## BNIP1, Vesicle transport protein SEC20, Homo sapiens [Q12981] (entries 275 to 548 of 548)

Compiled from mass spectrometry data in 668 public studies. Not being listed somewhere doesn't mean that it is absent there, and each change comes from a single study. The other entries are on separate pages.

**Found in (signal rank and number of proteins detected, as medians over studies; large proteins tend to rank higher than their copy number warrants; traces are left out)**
* SW480 cells; #3400 of 6900 (7 studies, 2300 to 3900)
* MM6 cells; #3200 of 5900 (1 study)
* HL-60 cells; #3100 of 5700 (3 studies, 2900 to 3100)
* DU145 cells; #3200 of 6200 (2 studies, 2600 to 3800)
* Panc-1 cells; #3500 of 7200 (4 studies, 2900 to 3900)
* HPAF-II cells; #2900 of 4900 (1 study)
* HT-29 cells; #3800 of 8300 (4 studies, 1900 to 4200)
* kidney tubules; #2900 of 5000 (1 study)
* DLD-1 cells; #3600 of 7800 (4 studies, 2000 to 4700)
* astrocytes (Homo sapiens with Severe acute respiratory syndrome coronavirus 2); #3100 of 5600 (1 study)
* A549 cells; #3500 of 7100 (20 studies, middle half 3000 to 3800)
* KURAMOCHI cells; #3000 of 5100 (1 study)
* SNU-423 cells; #3400 of 6600 (1 study)
* colon; #3100 of 5600 (2 studies, 2200 to 4000)
* NCI-H1975 cells; #3700 of 7900 (1 study)
* SH-SY5Y cells; #3600 of 7500 (11 studies, middle half 3300 to 4200)
* PL-21 cells; #3200 of 5700 (1 study)
* bone marrow mesenchymal stromal cells; #2900 of 4800 (2 studies, 2600 to 3200)
* right atrium; #3100 of 5300 (1 study)
* pleura; #3100 of 5500 (1 study)
* cultured adipocytes; #3300 of 6000 (1 study)
* RCC4 cells; #3400 of 6300 (1 study)
* lentoid bodies; #4000 of 8700 (1 study)
* BT-474 cells; #3300 of 6100 (3 studies, 2600 to 4200)
* iPSC-derived cardiomyocytes; #3400 of 6500 (3 studies, 3000 to 3700)
* HFFF-TERT fibroblasts; #3500 of 6900 (2 studies, 3200 to 3900)
* dentate gyrus; #3000 of 4900 (1 study)
* A375 cells; #3400 of 6400 (8 studies, middle half 3000 to 3600)
* MOLT-4 cells; #3200 of 5600 (2 studies, 3100 to 3300)
* TEX cells; #3500 of 6800 (1 study)
* nasal mucosa; #2700 of 4000 (1 study)
* midbrain organoids; #3400 of 6300 (1 study)
* induced pluripotent stem cells; #3800 of 7800 (10 studies, middle half 3100 to 4200)
* Flp-In 293 cells; #3800 of 7700 (1 study)
* pluripotent stem cells; #3300 of 5600 (1 study)
* Caco-2 cells (Homo sapiens with Severe acute respiratory syndrome coronavirus 2); #3100 of 5200 (3 studies, 2900 to 3400)
* astrocytes; #3200 of 5600 (1 study)
* patient-derived tumoroids; #3500 of 6600 (1 study)
* RS4;11 cells; #3300 of 5800 (1 study)
* A549 cells (Homo sapiens with Severe acute respiratory syndrome coronavirus 2); #3400 of 6000 (2 studies, 3000 to 3800)
* iPSC-derived endothelial cells; #3600 of 6700 (1 study)
* cultured breast cell line; #3600 of 6900 (1 study)
* Calu-3 cells (Homo sapiens with Severe acute respiratory syndrome coronavirus 2); #3800 of 7400 (3 studies, 3300 to 4400)
* Capan-2 cells; #3100 of 4900 (1 study)
* dermal lymphatic endothelial cells; #3000 of 4600 (1 study)
* HFFF-TERT fibroblasts (Homo sapiens with Vaccinia virus); #3600 of 6900 (2 studies, 3300 to 4000)
* SK-OV-3 cells; #3100 of 4900 (2 studies, 2800 to 3300)
* organotypic epidermis; #3600 of 6700 (1 study)
* Calu-3 cells; #3800 of 7400 (2 studies, 3200 to 4400)
* SK-N-BE(2)-C cells; #3000 of 4700 (1 study)
* SaOS-2 cells; #3700 of 7000 (1 study)
* NCI-H1568 cells; #3700 of 7200 (1 study)
* umbilical vein endothelial cells; #3500 of 6200 (2 studies, 2400 to 4500)
* NB4 cells; #3400 of 6000 (1 study)
* SKOV3-IP1 cells; #3500 of 6300 (1 study)
* SK-MEL-239 cells; #3100 of 4700 (1 study)
* cervical squamous cell carcinoma cells; #3600 of 6300 (1 study)
* HEL92.1.7 cells; #3400 of 5800 (1 study)
* HPNE cells; #3100 of 4900 (1 study)
* SK-N-SH cells (Homo sapiens with Severe acute respiratory syndrome coronavirus 2); #3000 of 4600 (1 study)
* anterior lens capsule; #3300 of 5500 (1 study)
* peripheral blood mononuclear cells; #3500 of 6100 (4 studies, 3100 to 3800)
* colon mucosa; #3100 of 4900 (1 study)
* OKF6/TERT1 cells; #2900 of 4100 (1 study)
* left atrium; #3300 of 5300 (1 study)
* A431 cells; #4000 of 8000 (2 studies, 3700 to 4300)
* Ramos cells; #3700 of 6700 (2 studies, 3200 to 4200)
* prostate cancer cells; #4100 of 8400 (2 studies, 3800 to 4400)
* iPSC-derived astrocytes; #3700 of 6800 (4 studies, 2500 to 4200)
* AsPC-1 cells; #3700 of 6700 (1 study)
* keratinocytes; #3200 of 4900 (1 study)
* MEL202 R625G-DEG cells; #4000 of 7900 (1 study)
* cerebral cortex; #3300 of 5500 (1 study)
* induced hepatocytes; #3500 of 5900 (1 study)
* tumor; #3600 of 6200 (1 study)
* double-positive cells; #3400 of 5800 (1 study)
* NIH:OVCAR-3 cells; #3200 of 4900 (1 study)
* KBM-7 cells; #4000 of 7500 (1 study)
* jejunal mucosa; #3700 of 6400 (1 study)
* naive pluripotent stem cells; #3000 of 4300 (1 study)
* A2780 cells; #3600 of 6300 (2 studies, 2800 to 4500)
* luminal progenitor cells; #3500 of 5800 (1 study)
* medulloblastoma tumor; #4200 of 8300 (1 study)
* iPSC-derived cortical neurons; #3400 of 5500 (2 studies, 2900 to 3900)
* D283 Med cells; #4500 of 9600 (1 study)
* breast tumor; #3200 of 4900 (3 studies, 3000 to 4400)
* jejunal enteroids; #3800 of 6700 (1 study)
* HCCLM3 cells; #3500 of 5800 (1 study)
* brain microvascular endothelial cells; #3400 of 5300 (3 studies, 3300 to 3500)
* LS174T cells; #3600 of 6000 (1 study)
* JJN-3 cells; #4300 of 8400 (1 study)
* IGROV1 cells; #3300 of 5200 (1 study)
* ML-2 cells; #3500 of 5800 (1 study)
* cancer cell lines; #4000 of 7300 (1 study)
* U1 cells (Homo sapiens with Human immunodeficiency virus 1); #3800 of 6400 (1 study)
* H4 cells; #3400 of 5100 (1 study)
* neurons; #3600 of 5800 (1 study)
* skin; #3500 of 5400 (1 study)
* Hep3B2.1-7 cells; #3800 of 6600 (1 study)
* NCI-H929 cells; #4400 of 8500 (1 study)
* SET-2 cells; #3600 of 5900 (1 study)
* OCI-AML3 cells; #3700 of 6000 (1 study)
* low-grade serous ovarian carcinoma cell lines; #3500 of 5500 (1 study)
* OCI-AML5 cells; #3700 of 5900 (1 study)
* U251 cells; #3900 of 6600 (2 studies, 3600 to 4200)
* iPSC-derived microglia; #3900 of 6700 (2 studies, 3800 to 4100)
* QBI-293 cells; #4000 of 7000 (1 study)
* pancreatic neuroendocrine neoplasm; #4000 of 7000 (1 study)
* mesenchymal stem cells; #4000 of 6900 (2 studies, 3900 to 4100)
* JeKo-1 cells; #3600 of 5500 (1 study)
* LM2 cells; #4200 of 7400 (1 study)
* thoracic aorta; #4000 of 6800 (1 study)
* THP-1 macrophages (Homo sapiens with Vaccinia virus); #4100 of 7200 (1 study)
* BT-549 cells; #4100 of 7200 (2 studies, 3700 to 4600)
* iPSC-derived cardiac cells; #4000 of 6800 (1 study)
* cultured cancer cells; #4500 of 8300 (1 study)
* pancreatic tumor; #4500 of 8200 (2 studies, 3500 to 5400)
* liver sinusoidal endothelial cells; #4100 of 6800 (1 study)
* Ewing sarcoma xenograft tumors (Homo sapiens with Mus musculus); #3700 of 5600 (1 study)
* SW1990 cells; #4200 of 7000 (1 study)
* NCI-H660 cells; #4900 of 9500 (1 study)
* GAMG cells; #4200 of 7000 (2 studies, 4100 to 4400)
* fibroblasts (Homo sapiens with Murine respirovirus); #4300 of 7300 (1 study)
* HFFF-TERT fibroblasts (Homo sapiens with human cytomegalovirus); #3900 of 5800 (1 study)
* synovial fibroblasts; #4000 of 6000 (1 study)
* OV81.2 cells; #4300 of 7200 (1 study)
* myocardium; #4000 of 6000 (1 study)
* medulloblastoma; #4500 of 7700 (2 studies, 4100 to 4900)
* mammary xenograft tumor (Homo sapiens with Mus musculus); #4700 of 8100 (1 study)
* peripheral blood AML blasts; #3900 of 5500 (1 study)
* EGI-1 cells; #4000 of 5800 (1 study)
* CD34+ hematopoietic stem/progenitor cells; #4300 of 7000 (1 study)
* vertebra; #3900 of 5700 (1 study)
* KM12L4a cells; #3900 of 5600 (1 study)
* SNU-C5 cells (Homo sapiens with Escherichia coli); #5000 of 9100 (1 study)
* peripheral blood leukemia cells; #3900 of 5600 (1 study)
* prostate cancer organoids; #4400 of 7100 (1 study)
* kidney tubulointerstitium; #4400 of 6800 (1 study)
* NCI-H292 cells; #4100 of 6000 (1 study)
* hTERT RPE-1 cells; #4700 of 7800 (2 studies, 3600 to 5700)
* SNU-C5 cells; #4800 of 8000 (1 study)
* telencephalic organoids; #4100 of 5900 (1 study)
* iPSC-derived astrocytes (Homo sapiens with JC polyomavirus); #4700 of 7600 (1 study)
* Mast97 cells; #5100 of 8700 (1 study)
* embryonic stem cells; #5200 of 9000 (3 studies, 2200 to 6100)
* hepatic stellate cells; #4400 of 6400 (1 study)
* kidney cortex; #4300 of 6200 (1 study)
* glioblastoma cells; #4600 of 7200 (3 studies, 3000 to 5400)
* colorectal cancer organoids; #4300 of 6200 (1 study)
* KCNR cells; #5100 of 8700 (1 study)
* BJ-5ta cells; #4400 of 6400 (1 study)
* LP-1 cells; #5000 of 8100 (1 study)
* renal proximal tubular epithelial cells (Homo sapiens with BK polyomavirus); #4400 of 6400 (1 study)
* MD55A3 cells; #4900 of 7700 (1 study)
* renal proximal tubular epithelial cells; #4500 of 6400 (1 study)
* MAST109 cells; #5200 of 8700 (1 study)
* K029A cells; #4600 of 6600 (1 study)
* Merkel cell carcinoma xenograft tumor (Homo sapiens with Mus musculus); #5800 of 11000 (1 study)
* OPM-2 cells; #5100 of 8100 (1 study)
* iPSC-derived retinal pigment epithelium; #5000 of 7600 (1 study)
* 1BR3-hTERT cells; #5000 of 7400 (1 study)
* VCaP cells; #4900 of 7100 (1 study)
* head and neck squamous cell carcinoma tumor; #5700 of 9200 (1 study)
* A-498 cells; #5100 of 7400 (1 study)

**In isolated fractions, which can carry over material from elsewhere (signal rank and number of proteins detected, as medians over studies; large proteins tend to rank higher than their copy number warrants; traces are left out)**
* HEK293T cells, REEP5-positive ER membrane vesicles; #130 of 3700 (1 study)
* HEK293T cells, SEC61b-positive ER membrane vesicles; #210 of 1700 (1 study)
* SUM159PT cells, lipid droplets; #160 of 620 (1 study)
* A549 cells, early endosomes (Homo sapiens with Influenza A virus); #730 of 7400 (1 study)
* K562 cells, mitochondria insoluble fraction; #490 of 2700 (1 study)
* A549 cells, late endosomes (Homo sapiens with Influenza A virus); #880 of 7200 (1 study)
* HEK293T cells, lysosomes; #570 of 2700 (1 study)
* lung adenocarcinoma cell lines, membranes; #520 of 2200 (1 study)
* IMR-90 cells, insoluble fraction; #990 of 7300 (1 study)
* MDA-MB-231 cells, membranes; #770 of 4300 (1 study)
* K562 cells, mitochondria; #690 of 3100 (1 study)
* NLF cells, plasma membrane; #880 of 4300 (1 study)
* SHEP21N cells, membranes; #760 of 3200 (1 study)
* HEK293 cells, mitochondria; #1200 of 7000 (2 studies, 1100 to 1200)
* HEK293T cells, microsomes; #1200 of 6400 (1 study)
* HCT116 cells, nucleus; #1300 of 4700 (1 study)
* rhabdomyosarcoma cells, membranes; #1300 of 4500 (1 study)
* neuroblastoma xenograft, plasma membrane; #1300 of 4300 (1 study)
* SH-SY5Y cells, plasma membrane; #1400 of 4600 (1 study)
* metastatic melanoma tissue, extracellular vesicles; #1800 of 6000 (1 study)

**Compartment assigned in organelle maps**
* endoplasmic reticulum; Flp-In 293 cells, U2OS cells, liver, HEK293 cells, SGBS adipocytes, THP-1 cells, CFBE41o- cells

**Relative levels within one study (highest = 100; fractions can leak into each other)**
* foreskin fibroblasts 100, induced pluripotent stem cells 74, embryoid bodies 54
* RKO cells 100, HT-29 cells 67, induced pluripotent stem cells 55
* KG-1a cells 100, UT-7 cells 96, KG-1 cells 94, ME-1 cells 72, down to OCI-AML5 cells 38
* TT cells 100, KYSE-270 cells 51, SU.86.86 cells 45, COR-L24 cells 30
* fractions of trophectoderm stem cells: nanovesicles 100, whole 23
* Jurkat cells 100, HEK293T cells 93, SK-N-AS cells 90, CAL-33 cells 48
* HLE cells 100, SNU-387 cells 89, Huh7 cells 88, PH5CH hepatocytes 71, down to HepG2 cells 42
* SK-MEL-2 cells 100, NCI-H2030 cells 83, Jurkat cells 82, MCF7 cells 81, down to NCI-H1975 cells 43
* HLE cells 100, PH5CH-LTm cells 100, Huh7 cells 88, SNU-387 cells 88, down to HepG2 cells 42
* CaOV3 cells 100, JHOC-5 cells 66, OVSAHO cells 61, ES-2 cells 53, down to IGROV1 cells 36
* fractions of HEK293T cells: REEP5-positive ER membrane vesicles 100, microsomes 7, whole 3
* fractions of HEK293T cells: SEC61b-positive ER membrane vesicles 100, microsomes 14, whole 7
* fractions of MDA-MB-231 cells: large extracellular vesicles 100, blebbisomes 61, motile vesicles 57, small extracellular vesicles 16

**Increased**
* human A549-ACE2 cells; tubercidin vs DMSO, SARS-CoV infected: 1.7-fold (n=4)
* human ASC/TERT1 adipose-derived mesenchymal stem cells carrying an empty vector; osteogenic induction for 14 days vs growth medium (day 0), mock control cells: 1.6-fold (n=3)
* human cerebral organoids derived from stem cells; day 25 vs day 0 of differentiation: 1.3-fold (n=4)
* human cerebral organoids derived from stem cells; day 43 vs day 0 of differentiation: 1.3-fold (n=4)
* human cerebral organoids derived from stem cells; day 70 vs day 0 of differentiation: 1.5-fold (n=4)
* human cerebral organoids derived from stem cells; day 120 vs day 0 of differentiation: 1.5-fold (n=4)
* 10-week cortical organoids differentiated from human induced pluripotent stem cells vs human induced pluripotent stem cells (UCLiOO017-A-1 line); cortical organoids (IDMA medium) vs undifferentiated iPSCs: 1.9-fold (n=3)
* cultured human cells (FamB set); Torin plus ATR inhibitor vs Torin alone: 1.4-fold (n=4)
* human HCT116 colorectal cancer cells; BRG1 knockout after 8 months vs early time point: 1.5-fold (n=2)
* human HCT116 cells with auxin-inducible degron-tagged UPF1; auxin-induced UPF1 depletion (24 h) vs DMSO: 1.7-fold (n=4)
* human HEK293T cells; OX40L overexpression vs wild type: quantified only in OX40L cells (n=4)
* human HMC3 microglial cells; narciclasine (24 h) vs DMSO: 1.6-fold (n=3)
* human HMC3 microglial cells; Torin2 (24 h) vs DMSO: 1.7-fold (n=3)
* proliferative early-passage human IMR90 lung fibroblasts; Inflachromene (5 days) vs untreated: 1.5-fold (n=3)
* H9 human embryonic stem cells differentiating into induced neurons by NGN2 induction; day 8 vs day 0 of neuronal differentiation: 1.9-fold (n=2)
* H9 human embryonic stem cells differentiating into induced neurons by NGN2 induction; day 10 vs day 0 of neuronal differentiation: 1.7-fold (n=2)
* H9 human embryonic stem cells differentiating into induced neurons by NGN2 induction; day 12 vs day 0 of neuronal differentiation: 1.5-fold (n=2)
* human H9 embryonic stem cell-derived induced neurons at day 20 of differentiation; ATG12 knockout vs wild type: 1.4-fold (n=4)
* human KOLF2.1J iPSCs differentiated into neurons in culture; day 7 of neuronal differentiation vs undifferentiated iPSCs: 1.7-fold (n=5)
* human KOLF2.1J iPSCs differentiated into neurons in culture; day 14 of neuronal differentiation vs undifferentiated iPSCs: 1.5-fold (n=5)
* human iPSC-derived (KOLF2.1J) neurons differentiated for 21 days; H1N1 (MOI 5, 5 days) vs mock infection: 1.8-fold (n=3)
* human Ff-I01 iPSCs differentiated into hepatocyte-like cells in 2D culture; day 4 of differentiation vs day 0 iPSCs: 2.3-fold (n=2)
* human Ff-I01 iPSCs differentiated into hepatocyte-like cells in 2D culture; day 7 of differentiation vs day 0 iPSCs: 2.5-fold (n=3)
* human Ff-I01 iPSCs differentiated into hepatocyte-like cells in 2D culture; day 9 of differentiation vs day 0 iPSCs: 2-fold (n=3)
* human Ff-I01 iPSCs differentiated into hepatocyte-like cells in 2D culture; day 11 of differentiation vs day 0 iPSCs: 2-fold (n=3); this study has 3 more such comparisons
* human LM3 hepatocellular carcinoma cells; MALAT1 knockdown vs negative control: quantified only in MALAT1 knockdown (n=3)
* human LNCaP cells; compound T (48 h) vs DMSO: 1.6-fold (n=3)
* human MM.1S multiple myeloma cells; E14 (1 µM, 18 h) vs DMSO: 1.9-fold (n=4)
* human pancreatic ductal adenocarcinoma cells; JWJ-01-306 (5 days) vs DMSO: 1.6-fold (n=3)
* human SH-SY5Y neuroblastoma cells; differentiation for 10 days vs undifferentiated, wild type: 1.5-fold (n=3)
* human SUM159 breast cancer cells; MZ1-resistant vs parental: 1.9-fold (n=4)
* human U1 promonocytic cells latently infected with HIV-1; DON plus prostratin vs untreated: 1.3-fold (n=3)
* human UM-Chor1 chordoma cells expressing Cas9; TBXT-inhibiting DARPin D4 vs control DARPin E3_5, both with non-targeting sgRNA: 1.5-fold (n=3)
* human UM-Chor1 chordoma cells expressing Cas9; TBXT-inhibiting DARPin D4 vs control DARPin E3_5, both with IGFBP3 knockout: 1.7-fold (n=3)
* tissue-engineered human veins; reconditioning with whole blood vs decellularized: 1.5-fold (n=15)

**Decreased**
* cultured human cells (FamC set); Torin vs DMSO: 1.5-fold (n=4)
* cultured human cells (FamB set); Torin vs DMSO: 1.5-fold (n=4)
* embryoid bodies differentiated from human hi12 iPSCs vs human hi12 induced pluripotent stem cells; embryoid bodies vs iPSCs: 1.4-fold (n=3)
* esophageal biopsies from humans; Barrett's esophagus vs normal esophagus: 3.2-fold (n=5)
* laser-microdissected epithelial cells from human fallopian tube lesions and high-grade serous carcinoma; invasive carcinoma vs FOXJ1-negative epithelium: 1.9-fold (n=6)
* human HT-29 colorectal adenocarcinoma cells; 25 µM mitragynine (24 h) vs DMSO vehicle: quantified only in vehicle control (n=5)
* human induced pluripotent stem cells 201B7 vs human dermal fibroblasts HDF1388 in culture; iPSC 201B7 vs parental dermal fibroblasts: 1.6-fold (n=3)
* human PC3 prostate cancer cells vs human RWPE-1 benign prostate epithelial cells; PC3 prostate cancer cells vs benign RWPE-1 cells, both in MEM: 1.5-fold (n=3)
* chromatin fraction of human U2OS cells; H2O2 (60 min) vs untreated: 2.3-fold (n=4)

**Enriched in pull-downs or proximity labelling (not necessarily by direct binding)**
* anti-HA pull-downs of ER-enriched post-mitochondrial fractions from human A549 cells; calnexin-HA pull-down vs untagged-cell pull-down, mock-infected: quantified only in CNX-HA mock (n=6)
* streptavidin pull-downs of biotinylated proteins from human cells expressing TurboID constructs; TurboID-KCNK3 pull-down vs YFP or empty-vector control: 3.4-fold (n=4)
* GFP-nanobody pull-downs from human endothelial cells expressing mEGFP-tagged proteins; mEGFP-STXBP5 VAMP-like domain pull-down vs mEGFP alone: quantified only in VLD pull-down (n=3)
* anti-HA pull-downs from human glioblastoma cells; CD47 pull-down vs control vector: quantified only in CD47 full length (n=3)
* immunoprecipitates from DSP-crosslinked human HCT116 cells; anti-Protrudin immunoprecipitation vs no-antibody control: 10-fold (n=3)
* anti-FLAG pull-downs from human HEK293T cells co-expressing PLD3 and FICD; PLD3-FLAG pull-down vs untagged PLD3 control: 9.3-fold (n=3)
* anti-FLAG pull-downs from human HEK293T cells co-expressing FICD and PLD3; FICD-FLAG pull-down vs untagged FICD control: 2.7-fold (n=3)
* human HEK293T cells expressing EMC3-mScarlet epitope-tag constructs; ER-tag anti-HA IP vs control-tag IP: 100-fold (n=3)
* streptavidin pull-downs from ER membrane fractions of human HEK293T cells treated with oleic acid; TurboID-TMEM120A vs TurboID-NES: 10-fold (n=3)
* GFP-Trap pull-downs from lentivirally transduced human HUVECs; mEGFP-SEC22B pull-down vs mEGFP alone pull-down: 70-fold (n=3)
* XO44 probe pull-downs from human MV4-11 cells; 1 µM XO44 probe vs no probe (DMSO only): quantified only in Probe only (n=2)
* streptavidin-type (NeutrAvidin) enrichment of probe-labelled proteins from human SJSA-1 cells; OB-b3 probe vs parent compound OB-b alone: quantified only in probe (n=4)
* BioID proximity-labelled proteins from human T-REx HEK293 cells; Env BioID vs negative control: quantified only in Env (n=4)
* BioID proximity-labelled proteins from human T-REx HEK293 cells; NS2A BioID vs negative control: quantified only in NS2A (n=3)
* BioID proximity-labelled proteins from human T-REx HEK293 cells; NS4A BioID vs negative control: quantified only in NS4A (n=4)
* BioID proximity-labelled proteins from human T-REx HEK293 cells; NS4B BioID vs negative control: quantified only in NS4B (n=4)

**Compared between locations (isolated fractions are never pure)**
* Homo sapiens; primary adipocytes vs stromal vascular fraction: 1.6-fold higher (n=7)
* Homo sapiens CD4+ T cells; membrane/organelle fraction vs cytosol, resting cells: 5-fold higher (n=3)
* cortical brain tissue of healthy adult humans; isolated cerebral vessels vs bulk cortical tissue: quantified only in Isolated vessels (n=4)
* Homo sapiens; fibroblasts vs iPSCs: 1.4-fold higher (n=3)
* Homo sapiens; foreskin fibroblasts vs H9 embryonic stem cells: 1.5-fold higher (n=3)
* human HEK293T cells expressing cleavable epitope-tagged REEP5; microsomes vs cell lysate: 2.1-fold higher (n=3)
* human HEK293T cells expressing cleavable epitope-tagged SEC61b; microsomes vs cell lysate: 1.8-fold higher (n=3)
* Homo sapiens; HepG2 cells vs PH5CH hepatocytes: 1.7-fold lower (n=3)
* Homo sapiens; HUVECs vs iPSCs: 2.3-fold higher (n=3)
* Homo sapiens; KURAMOCHI vs CAOV3 cells: 2.1-fold lower (n=6)
* extracellular vesicles from human MDA-MB-231 breast cancer cells; MoVes vs small EVs: 3.6-fold higher (n=3)
* Homo sapiens; hSYN1::dTomato+ neurons vs SOX2::EGFP+ progenitors at day 40: 1.3-fold lower (n=3)
* Homo sapiens; PC3 vs 22RV1 cells, both vehicle controls in full medium: 1.9-fold lower (n=2)
* Homo sapiens; RKO cells vs iPSCs: 1.8-fold higher (n=3)
* Homo sapiens; fibroblast-like synoviocytes vs mesenchymal stromal cells: 1.8-fold lower (n=5)

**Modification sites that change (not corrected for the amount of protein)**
* S136 phosphorylation (Q12981): human BL-2 Burkitt lymphoma cells; 30 min anti-IgM stimulation vs unstimulated, both with DMSO solvent: 1.6-fold higher (n=2)